SH3GLB1 Endophilin-B1 in Macaca fascicularis

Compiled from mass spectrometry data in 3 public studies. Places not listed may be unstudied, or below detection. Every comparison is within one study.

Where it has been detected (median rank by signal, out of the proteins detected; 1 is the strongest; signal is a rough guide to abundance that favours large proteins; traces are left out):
sperm — no. 990 of 1500 (1 study)
spinal cord — no. 2100 of 5200 (1 study)
cerebral cortex — no. 2400 of 5300 (1 study)

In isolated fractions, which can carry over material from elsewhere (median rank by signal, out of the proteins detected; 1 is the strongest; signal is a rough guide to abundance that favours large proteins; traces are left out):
cerebral cortex, synaptosomes — no. 600 of 7900 (1 study)